Homo sapiens SRSF3, Serine/arginine-rich splicing factor 3 (entries 1 to 296 of 1184)

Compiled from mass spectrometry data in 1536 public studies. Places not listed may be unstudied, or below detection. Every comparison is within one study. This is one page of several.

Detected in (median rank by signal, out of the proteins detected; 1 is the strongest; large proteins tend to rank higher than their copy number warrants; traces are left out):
  VL-17A cells; #19 of 6100 (1 study)
  neurons; #24 of 5800 (1 study)
  double-positive cells; #31 of 5800 (1 study)
  medulloblastoma tumor; #42 of 8300 (1 study)
  telencephalic organoids; #36 of 5900 (1 study)
  OV231 cells; #41 of 7200 (1 study)
  diffuse intrinsic pontine glioma cells; #26 of 2600 (1 study)
  Flp-In T-REx 293 cells; #48 of 8300 (1 study)
  OPM-2 cells; #54 of 8100 (1 study)
  hESC-derived organoids; #56 of 7200 (1 study)
  LP-1 cells; #62 of 8100 (1 study)
  HSC-6 cells; #41 of 3200 (1 study)
  IMR-90 cells; #65 of 7500 (1 study)
  IGROV1 cells; #55 of 5200 (1 study)
  aortic smooth muscle cells; #57 of 5300 (1 study)
  PEO1 cells; #63 of 6300 (1 study)
  Merkel cell carcinoma xenograft tumor (Homo sapiens with Mus musculus); #93 of 11000 (1 study)
  SCC-25 cells; #54 of 3300 (1 study)
  ES-2 cells; #66 of 4800 (1 study)
  jejunal enteroids; #79 of 6700 (1 study)
  cortical plate; #49 of 2600 (1 study)
  brain endothelial cells; #90 of 8500 (1 study)
  kidney organoids; #62 of 3800 (2 studies, 57 to 66)
  NIH:OVCAR-3 cells; #70 of 4900 (1 study)
  stem cell-derived islets; #69 of 4700 (1 study)
  QBI-293 cells; #85 of 7000 (1 study)
  lung adenocarcinoma cells; #77 of 5600 (3 studies, 38 to 210)
  kidney endothelial cells; #96 of 8500 (1 study)
  ventricular zone; #56 of 2600 (1 study)
  lung endothelial cells; #100 of 8500 (1 study)
  dentate gyrus; #79 of 4900 (1 study)
  iPSC-derived dopaminergic neurons; #110 of 8800 (1 study)
  HK-2 cells; #78 of 4600 (2 studies, 72 to 83)
  iPSC-derived midbrain progenitor cells; #94 of 6700 (1 study)
  brain organoids (Homo sapiens with Oropouche virus); #86 of 5200 (1 study)
  cardiac endothelial cells; #110 of 8400 (1 study)
  H460 cells; #84 of 4800 (2 studies, 79 to 89)
  choroid plexus organoids; #99 of 6300 (1 study)
  CaOV3 cells; #89 of 5000 (1 study)
  mobilized peripheral blood CD34+ cells; #120 of 8300 (1 study)
  HMEC-1 cells; #74 of 3300 (1 study)
  liver endothelial cells; #120 of 8400 (1 study)
  OVSAHO cells; #91 of 5000 (1 study)
  HCT-15 cells; #99 of 5900 (2 studies, 38 to 160)
  patient-derived glioblastoma cells; #85 of 4100 (1 study)
  B-ALL cells; #58 of 1800 (1 study)
  KURAMOCHI cells; #97 of 5100 (1 study)
  A2780 cells; #110 of 6100 (4 studies, 53 to 570)
  cerebellar cortex; #39 of 790 (1 study)
  trophectoderm-like cells; #130 of 8600 (1 study)
  blood outgrowth endothelial cells; #130 of 8300 (1 study)
  Flp-In 293 cells; #120 of 7700 (1 study)
  transplanted colon organoids; #98 of 4700 (1 study)
  leukemic stem/progenitor cells; #130 of 7800 (1 study)
  iPSC-derived cardiomyocyte differentiation culture; #98 of 4400 (1 study)
  vertebra bone marrow; #110 of 5400 (1 study)
  chronic lymphocytic leukemia cells; #94 of 3800 (3 studies, 56 to 230)
  HEK293 Flp-In cells; #140 of 8400 (1 study)
  BeWo b30 cells; #97 of 4000 (1 study)
  cardiac microtissue; #88 of 3300 (1 study)
  lung airway cells; #60 of 1500 (1 study)
  LGG275 astrocytoma cells; #110 of 5300 (1 study)
  Calu-3 cells; #140 of 7400 (2 studies, 94 to 180)
  iPSC-derived midbrain dopaminergic neurons; #130 of 6800 (2 studies, 53 to 210)
  cerebral organoids; #120 of 5400 (9 studies, middle half 83 to 320)
  striatum; #47 of 840 (1 study)
  skin tumor; #98 of 3500 (2 studies, 24 to 170)
  medulloblastoma; #150 of 7700 (2 studies, 37 to 260)
  AML cells; #130 of 6000 (3 studies, 29 to 320)
  jejunal mucosa; #140 of 6400 (1 study)
  AML blasts; #130 of 5800 (2 studies, 62 to 210)
  cerebellar white matter; #53 of 890 (1 study)
  pelvis bone marrow; #130 of 5500 (1 study)
  HMy2.C1R cells; #160 of 7700 (1 study)
  hematopoietic stem cells; #110 of 3500 (1 study)
  skull bone marrow; #120 of 4300 (1 study)
  medial ganglionic eminence; #51 of 760 (1 study)
  cultured adipocytes; #140 of 6000 (1 study)
  ChiPS4 cells; #120 of 3900 (1 study)
  NCI-H23 cells; #140 of 5400 (2 studies, 44 to 230)
  PSN1 cells; #180 of 8900 (1 study)
  HEL cells; #140 of 5500 (1 study)
  CD8+ CAR-T cells; #150 of 6400 (1 study)
  SK-N-BE(2)-C cells; #130 of 4700 (1 study)
  H1299 cells; #160 of 7300 (3 studies, 92 to 380)
  OVCAR-3 cells; #170 of 7300 (3 studies, 59 to 260)
  embryo; #67 of 1200 (1 study)
  lymphoma cell lines; #190 of 9100 (1 study)
  NBL-S cells; #120 of 3900 (1 study)
  H441 cells; #170 of 7600 (3 studies, 70 to 400)
  lateral ganglionic eminence; #56 of 770 (1 study)
  blastocyst; #150 of 5800 (1 study)
  BE(2)-C cells; #150 of 5400 (2 studies, 110 to 190)
  skeletal muscle organoids; #62 of 920 (1 study)
  iPSC-derived cardiac cells; #170 of 6800 (1 study)
  thymus; #120 of 3100 (1 study)
  endothelial colony forming cells; #190 of 8300 (1 study)
  dorsal subventricular zone; #58 of 770 (1 study)
  SW1463 cells; #200 of 8600 (1 study)
  DU145 cells; #170 of 6200 (2 studies, 74 to 260)
  EBC-1 cells; #150 of 5000 (2 studies, 120 to 180)
  peripheral blood leukocytes; #140 of 4100 (1 study)
  HT-29 cells; #180 of 7100 (6 studies, 19 to 860)
  induced neurons; #170 of 5900 (5 studies, 87 to 2800)
  intermediate monocytes; #140 of 4100 (1 study)
  pluripotent stem cell-derived neurons; #140 of 4100 (1 study)
  cortical organoids; #150 of 4800 (5 studies, 110 to 1400)
  colorectal adenoma; #160 of 5200 (2 studies, 120 to 200)
  SH-SY5Y cells; #190 of 7100 (15 studies, middle half 120 to 290)
  EGI-1 cells; #170 of 5800 (1 study)
  IMR-32 cells; #130 of 3200 (1 study)
  neural stem cells; #210 of 8400 (2 studies, 140 to 280)
  JHOC-5 cells; #190 of 6900 (2 studies, 76 to 300)
  Huh7 xenograft tumor (Homo sapiens with Mus musculus); #150 of 4400 (1 study)
  pericytes (Homo sapiens with Severe acute respiratory syndrome coronavirus 2); #180 of 6500 (1 study)
  1411H cells; #100 of 2100 (1 study)
  LUHMES cells; #160 of 4700 (2 studies, 120 to 200)
  U1 cells (Homo sapiens with Human immunodeficiency virus 1); #190 of 6400 (1 study)
  jejunal enterocytes; #190 of 6200 (1 study)
  H1975 cells; #130 of 3000 (1 study)
  OV81.2 cells; #200 of 7200 (1 study)
  iPSC-derived astrocytes; #200 of 6800 (4 studies, 66 to 800)
  293T cells (Homo sapiens with Severe acute respiratory syndrome coronavirus 2); #210 of 7600 (1 study)
  astrocytes (Homo sapiens with Human immunodeficiency virus 1 with Severe acute respiratory syndrome coronavirus 2); #180 of 5600 (1 study)
  NLF cells; #150 of 3600 (1 study)
  MD55A3 cells; #210 of 7700 (1 study)
  H9 embryonic stem cells; #160 of 4600 (1 study)
  HMC3 cells; #220 of 8100 (2 studies, 34 to 410)
  SK-MEL-239 cells; #170 of 4700 (1 study)
  maternal-fetal contact region; #86 of 1200 (1 study)
  pheochromocytoma cells; #150 of 3600 (1 study)
  pluripotent stem cells; #190 of 5600 (1 study)
  subplate; #72 of 830 (1 study)
  SQ20B cells; #140 of 3200 (1 study)
  CD34+ hematopoietic stem/progenitor cells; #210 of 7000 (1 study)
  limbal epithelial stem cells; #160 of 4100 (1 study)
  umbilical cord blood; #120 of 2200 (1 study)
  OCI-AML2 cells; #190 of 5200 (2 studies, 92 to 280)
  teratoma; #150 of 3400 (1 study)
  pericytes (Homo sapiens with Human immunodeficiency virus 1 with Severe acute respiratory syndrome coronavirus 2); #210 of 6500 (1 study)
  KM12SM cells; #210 of 6700 (1 study)
  endometrium; #160 of 4000 (1 study)
  HEK293 cells; #190 of 5300 (54 studies, middle half 96 to 320)
  JSQ-3 cells; #150 of 3300 (1 study)
  induced hepatocytes; #200 of 5900 (1 study)
  induced pluripotent stem cells; #220 of 7000 (20 studies, middle half 170 to 490)
  brainstem organoids; #150 of 3000 (1 study)
  HEK293T cells; #190 of 5100 (48 studies, middle half 100 to 310)
  OVCAR-8 cells; #210 of 6000 (3 studies, 160 to 2600)
  peripheral blood leukemia cells; #210 of 5600 (3 studies, 190 to 220)
  cortical neurons; #130 of 2200 (1 study)
  prostate cancer organoids; #230 of 7100 (1 study)
  neural retina; #79 of 810 (1 study)
  HPB-ALL cells; #160 of 3200 (1 study)
  K562 cells; #210 of 5900 (23 studies, middle half 110 to 600)
  HepG2 cells; #210 of 5800 (21 studies, middle half 170 to 430)
  adipose-derived stem cells; #160 of 3100 (1 study)
  mammary xenograft tumor (Homo sapiens with Mus musculus); #250 of 8100 (1 study)
  SK-HEP-1 cells; #170 of 3600 (1 study)
  HEL92.1.7 cells; #210 of 5800 (1 study)
  Huh7 cells (Homo sapiens with Dengue virus); #120 of 1800 (1 study)
  MV4-11 cells; #220 of 6300 (6 studies, 31 to 290)
  KM12C cells; #230 of 6800 (1 study)
  Calu-3 cells (Homo sapiens with Severe acute respiratory syndrome coronavirus 2); #250 of 7400 (4 studies, 110 to 2000)
  ACH-3P cells; #150 of 2600 (1 study)
  endometrial organoids; #94 of 1100 (1 study)
  Huh7 cells (Homo sapiens with MERS coronavirus); #240 of 6900 (1 study)
  peripheral blood AML blasts; #220 of 5500 (1 study)
  PeTa cells; #180 of 3700 (1 study)
  kidney tubules; #200 of 5000 (1 study)
  143B cells; #200 of 4500 (1 study)
  T-REx-293 cells; #250 of 7100 (2 studies, 190 to 300)
  chorionic villus; #77 of 680 (1 study)
  MM.1S cells; #220 of 5600 (8 studies, middle half 140 to 390)
  MelJuSo cells; #210 of 5000 (2 studies, 140 to 280)
  HUVEC-CS cells; #230 of 5900 (1 study)
  intestine; #150 of 2400 (2 studies, 90 to 200)
  LPS141 cells; #250 of 6600 (1 study)
  bone marrow; #190 of 3800 (2 studies, 91 to 280)
  SU.86.86 cells; #270 of 7900 (1 study)
  spinal cord; #87 of 820 (1 study)
  ALL-SIL cells; #180 of 3300 (1 study)
  imBMEP-A cells; #180 of 3500 (1 study)
  HD-MB03 cells; #200 of 4300 (2 studies, 96 to 310)
  Huh7 cells; #250 of 6500 (14 studies, middle half 140 to 690)
  EA.hy926 cells; #280 of 7900 (2 studies, 250 to 300)
  B cells; #170 of 2900 (3 studies, 1 to 1000)
  prostate cancer cells; #210 of 4500 (4 studies, 53 to 270)
  P12-ICHIKAWA cells; #180 of 3300 (1 study)
  LOUCY cells; #190 of 3600 (1 study)
  astrocytes; #200 of 4000 (3 studies, 160 to 410)
  TT cells; #290 of 8100 (1 study)
  BEAS-2B cells; #160 of 2500 (3 studies, 99 to 490)
  MOLM-13 cells; #250 of 5800 (3 studies, 33 to 450)
  RMG-1 cells; #160 of 2500 (1 study)
  DAOY cells; #250 of 5900 (2 studies, 84 to 420)
  T24 cells; #180 of 3000 (3 studies, 110 to 300)
  LNCaP AI cells; #270 of 6700 (1 study)
  THP-1 cells (Homo sapiens with Semliki Forest virus); #230 of 4900 (1 study)
  HSB-2 cells; #190 of 3300 (1 study)
  CD4+ T cells; #240 of 5200 (4 studies, 29 to 530)
  OE19 cells; #190 of 3200 (1 study)
  LS174T cells; #230 of 4700 (2 studies, 220 to 240)
  iPSC-derived podocytes; #190 of 3400 (1 study)
  OMM2.3 cells; #190 of 3300 (1 study)
  CuFi-5 cells; #200 of 3700 (1 study)
  U-937 cells; #230 of 4900 (7 studies, 200 to 770)
  colon goblet cells; #280 of 6800 (1 study)
  naive T cells; #250 of 5400 (1 study)
  KARPAS-45 cells; #200 of 3400 (1 study)
  MM6 cells; #260 of 5900 (1 study)
  oral squamous cell carcinoma; #230 of 4600 (1 study)
  MDA-MB-435 cells; #150 of 2000 (1 study)
  pelvis; #250 of 5400 (1 study)
  colon organoids; #200 of 3300 (3 studies, 58 to 1500)
  MDA-MB-436 cells; #140 of 1600 (1 study)
  HT-1080 cells; #240 of 5000 (5 studies, 140 to 500)
  astrocytes (Homo sapiens with Severe acute respiratory syndrome coronavirus 2); #260 of 5600 (1 study)
  brain microvascular endothelial cells; #240 of 4900 (5 studies, 210 to 320)
  metastatic tumor; #160 of 2100 (1 study)
  amniotic fluid cells; #180 of 2700 (1 study)
  CD8+ T cells; #170 of 2400 (4 studies, 130 to 610)
  liver metastasis; #290 of 7000 (1 study)
  embryonic stem cells; #290 of 7100 (6 studies, 76 to 720)
  SET-2 cells; #270 of 5900 (1 study)
  Ewing sarcoma cells; #300 of 7300 (1 study)
  bone marrow leukemic blasts; #160 of 2200 (1 study)
  AC16 cells; #280 of 6500 (2 studies, 170 to 400)
  SK-MEL-147 cells; #320 of 8000 (1 study)
  neural progenitor cells; #220 of 4000 (6 studies, 36 to 690)
  Burkitt lymphoma tumor; #250 of 4900 (1 study)
  MUTZ-3 cells; #230 of 4200 (1 study)
  iPSC-derived neural cells; #330 of 8300 (1 study)
  HEK293T cells (Homo sapiens with Severe acute respiratory syndrome coronavirus 2); #260 of 5200 (1 study)
  A375 cells; #270 of 5600 (16 studies, middle half 170 to 410)
  microglia; #310 of 7200 (1 study)
  AMO-1 cells; #230 of 3900 (2 studies, 110 to 340)
  SW48 cells; #210 of 3400 (1 study)
  CCRF-CEM cells; #220 of 3600 (1 study)
  MAST109 cells; #350 of 8700 (1 study)
  SeAx cells; #220 of 3500 (1 study)
  MO3.13 cells; #160 of 1800 (4 studies, 110 to 2000)
  PEER cells; #220 of 3400 (1 study)
  differentiated SH-SY5Y cells; #140 of 1300 (1 study)
  pancreatic islets; #260 of 4700 (3 studies, 48 to 610)
  MEG-01 cells; #320 of 7300 (2 studies, 170 to 480)
  SUM159PT cells; #280 of 5600 (6 studies, 43 to 1700)
  MKL-1 cells (Homo sapiens with Merkel cell polyomavirus); #240 of 3900 (1 study)
  293T cells; #280 of 5400 (2 studies, 210 to 350)
  SKM-1 cells; #300 of 6000 (1 study)
  pancreatic cancer cells; #300 of 6300 (3 studies, 160 to 510)
  Mast97 cells; #360 of 8700 (1 study)
  SK-MEL-2 cells; #310 of 6600 (1 study)
  HEK293T cells (Homo sapiens with Human immunodeficiency virus 1); #110 of 800 (1 study)
  MOLT-16 cells; #220 of 3400 (1 study)
  gastric cancer cell lines; #340 of 7500 (1 study)
  SW620 cells; #280 of 5000 (6 studies, 210 to 330)
  Ramos cells; #260 of 4500 (5 studies, 240 to 310)
  EOL-1 cells; #300 of 5900 (1 study)
  SUP-T1 cells; #200 of 2700 (2 studies, 200 to 210)
  WaGa cells (Homo sapiens with Merkel cell polyomavirus); #250 of 4200 (1 study)
  THP-1 cells; #260 of 4400 (18 studies, middle half 160 to 350)
  MCF7 cells; #250 of 4200 (35 studies, middle half 170 to 410)
  germinal vesicle oocytes; #300 of 6000 (1 study)
  DLD-1 cells; #240 of 3800 (9 studies, middle half 120 to 430)
  Jurkat cells; #280 of 5000 (20 studies, middle half 130 to 580)
  JeKo-1 cells; #290 of 5500 (1 study)
  22Rv1 cells; #280 of 5100 (9 studies, middle half 140 to 590)
  lung alveoli; #160 of 1700 (1 study)
  cholangiocytes; #340 of 7500 (1 study)
  ML-2 cells; #300 of 5800 (1 study)
  CD4+ CAR-T cells; #290 of 5100 (1 study)
  SK-N-BE(2) cells; #330 of 6600 (2 studies, 270 to 390)
  KYSE-270 cells; #370 of 8300 (1 study)
  iPSC-derived neuronal cells; #350 of 7600 (1 study)
  naive B cells; #230 of 3300 (2 studies, 150 to 310)
  A431 cells; #320 of 6200 (4 studies, 41 to 380)
  NCI-H2030 cells; #310 of 5600 (2 studies, 280 to 330)
  KG-1 cells; #320 of 6000 (1 study)
  VCaP cells; #330 of 6300 (2 studies, 190 to 460)
  OCI-AML3 cells; #270 of 4300 (3 studies, 110 to 370)
  T cells; #250 of 3700 (7 studies, 69 to 430)
  SK-N-SH cells (Homo sapiens with Japanese encephalitis virus); #240 of 3200 (1 study)
  Huh7 cells (Homo sapiens with Zika virus); #180 of 1800 (1 study)
  UT-7 cells; #320 of 5900 (1 study)
  MIA PaCa-2 cells; #300 of 5100 (13 studies, middle half 260 to 490)
  rectal cancer; #260 of 4000 (1 study)
  cardiac organoids; #300 of 5200 (2 studies, 170 to 430)
  melanoma tumor; #220 of 2700 (1 study)
  PLB-985 cells; #320 of 5900 (1 study)
  SK-N-SH cells (Homo sapiens with West Nile virus); #240 of 3200 (1 study)
  umbilical vein endothelial cells; #270 of 4100 (6 studies, 160 to 370)
  iPSC-derived endothelial cells; #340 of 6700 (1 study)
  HAP1 cells; #350 of 7000 (12 studies, middle half 170 to 1100)
  breast tumor; #240 of 3200 (9 studies, middle half 180 to 290)
  RCC4 cells; #340 of 6300 (1 study)